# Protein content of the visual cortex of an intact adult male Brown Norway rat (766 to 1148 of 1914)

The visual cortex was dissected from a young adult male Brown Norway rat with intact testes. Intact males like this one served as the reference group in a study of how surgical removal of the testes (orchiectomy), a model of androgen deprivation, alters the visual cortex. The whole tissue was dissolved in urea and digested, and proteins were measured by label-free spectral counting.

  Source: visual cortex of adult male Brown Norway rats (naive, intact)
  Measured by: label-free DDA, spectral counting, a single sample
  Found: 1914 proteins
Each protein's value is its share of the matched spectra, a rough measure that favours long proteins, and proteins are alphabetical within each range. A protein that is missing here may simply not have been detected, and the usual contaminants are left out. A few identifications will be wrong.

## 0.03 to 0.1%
  Acaa1a
  Acaa2
  Actn2
  Aldh4a1
  Anxa7
  Ap1b1
  Apeh
  Aplp1
  Apoa4
  Arhgap1
  Atp5f1d
  Atp6v0a1
  Bcat1
  Bckdha
  Bpnt1
  Brk1
  C19h1orf198
  Calb1
  Camk4
  Camkk1
  Cand1
  Capza2
  Cbr1
  Cbx3
  Cetn2
  Cops6
  Crkl
  Dhx9
  Dnaja2
  Dpp3
  Dpp7
  Dync1h1
  Eif3j
  Elavl4
  Epn1
  Ermn
  Fabp7
  Fah
  Fam136a
  Fasn
  Fbxo2
  Fn3krp
  Fus
  Gad2
  Gars1
  Gcsh
  Gipc1
  Git1
  Gmps
  Gorasp2
  Gphn
  Gspt1
  Gstm5
  Hexb
  Hint2
  Hnrnpr
  Hook3
  Hprt1
  Itih3
  Khdrbs1
  Kyat1
  Lrrc47
  Lysmd1
  Map1lc3a
  Map1lc3b
  Map1s
  Mat2b
  Mlf2
  Mpst
  Mt3
  Mtfr1l
  Mug1
  Naxe
  Nck2
  Nckipsd
  Ndufa2
  Nebl
  Necab1
  Nit1
  Nit2
  Nln
  Nptx1
  Nucks1
  Ola1
  Omg
  P02262 Histone H2A type 1
  Pcca
  Pcdh1
  Pcp4
  Pdhx
  Pdp1
  Pfdn5
  Pgls
  Pgp
  Phpt1
  Ppa2
  Ppib
  Ppt1
  Prep
  Prepl
  Prkacb
  pRM10
  Psma4
  Psma5
  Psmd11
  Ptges3
  Ptk9l_predicted
  Ptma
  Ptprn2
  Pvalb
  Pygm
  Q5U2Q3 Ester hydrolase C11orf54 homolog
  Rab6a
  Rabep1
  Rabl6
  Rala
  Rap1gap
  Rbbp7
  Rdx
  Rgs7
  Rnh1
  Rnpep
  Rpl13
  Rpl23a
  Rpl4
  Rpl5
  Rpl7a
  Rps14
  Rps28
  Rps8
  Ruvbl1
  S100b
  Sae1
  Sars1
  Scg3
  Scg5
  Sh3glb1
  Shroom2
  Slc1a2
  Smap1
  Snx1
  Snx2
  Snx4
  Spock2
  Sptbn4
  Srsf7
  Sugt1
  Tfg
  Thrap3
  Timm9
  Tln2
  Tmod1
  Tmsb10
  Tpd52l2
  Tsc22d1
  Txn
  Ube2l3
  Uqcrh
  Vamp2
  Wdr47
  Znrd2

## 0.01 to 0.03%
  Abhd11
  Acin1
  Acot2
  Acot9
  Acyp1
  Adprh
  Adprs
  Afm
  Agfg1
  Ahnak
  Ahsa1
  Anp32b
  Ap3b2
  Ap3m2
  Aplp2
  Arhgap44
  Arl8b
  Arpc2
  Arpc5
  Atp1a2
  Atp2b4
  Atp5me
  Atp5mg
  Atp6v1g1
  Auh
  Bcas1
  Blmh
  Blvra
  Bpgm
  Btf3
  Btf3l4
  Cacnb4
  Camk1d
  Capza1
  Cbs
  Cct7
  Cdk5
  Chmp4b
  Chordc1
  Chp1
  Cirbp
  Cnn3
  Cnpy2
  Cnpy3
  Cntn2
  Coq9
  Cpeb3
  Cpne5
  Cpq
  Crtc1
  Cryzl1
  Csnk2b
  Cstb
  Cttnbp2
  Cyb5a
  Cyfip2
  Cyld
  Cyria
  Dctn3
  Dctn4
  Dkk3
  Dnajc8
  Dncli2
  Dnpep
  Dtd1
  Dynlrb1
  Ech1
  Eif3g
  Eif3i
  Eif5
  Eipr1
  Elavl1
  Eloc
  Enah
  Enoph1
  ENSRNOG00000069815
  Epdr1
  Erh
  Esd
  Fam81a
  Fetub
  Fkbp2
  Fxr2
  G3bp1
  Gak
  Galk1
  Gbe1
  Gng3
  Gsk3a
  H1-5
  Hars1
  Hba-a3
  Hdgf
  Hnrnpa0
  Hras
  Hsbp1
  Htra2
  Hycc2
  Jpt1
  Kif3b
  Klc2
  LOC500183
  Lsamp
  Lta4h
  Lxn
  Map1
  Marcksl1
  Mccc1
  Mecp2
  Mif
  Mpi
  Mthfd1
  Mydgf
  Naca
  Ndrg1
  Ndrg3
  Ndufa4
  Ndufa7
  Ndufa9
  Nedd8
  Negr1
  Nipsnap2
  Nmral1
  Nrgn
  Ntm
  Nudt3
  Nudt9
  Numbl
  Opcml
  Osbpl1a
  Pacs1
  Pak2
  Pcbp2
  Pccb
  Pcyox1
  Pdcd5
  Pdcd6ip
  Pde1b
  Pdlim5
  Pepd
  Pfdn1
  Pfdn6
  Pgm3
  Phyhipl
  Pip4k2c
  Plp1
  Plpbp
  Pls3
  Pnpo
  Ppm1a
  Ppm1e
  Ppp1r2
  Prrt2
  Psmb5
  Psmb6
  Psmb7
  Psmc2
  Psmd1
  Psmd6
  Psmd7
  Ptms
  Qki
  Rab7a
  rCG_30479
  rCG_36369
  rCG_63044
  Rgs14
  Rhoa
  Rida
  Rimbp2
  Rpl3
  Rpl32
  Rps21
  Rsu1
  Rtn1
  Rtraf
  S100a13
  Sec13
  Sec31a
  Selenbp1
  Serpina3c
  Serpinh1
  Set
  Sf1
  Sgtb
  Slc25a4
  Slc3a2
  Smap2
  Snap29
  Snx6
  Sord
  Spr-ps1
  Srrm2
  Srrt
  Srsf5
  Suclg2
  Suox
  Sv2a
  Tbca
  Thy1
  Timm10
  Timm10b
  Tjp2
  Tomm22
  Tpd52l1
  Tprg1l
  Tra2b
  Trap1
  Trim28
  Txndc5
  Ube2v2
  Ubl4a
  Usp14
  Usp7
  Vps29
  Vps4a
  Wasf3
  Wbp2
  Wdr37
  Ybx1
  Zwint
  Zyx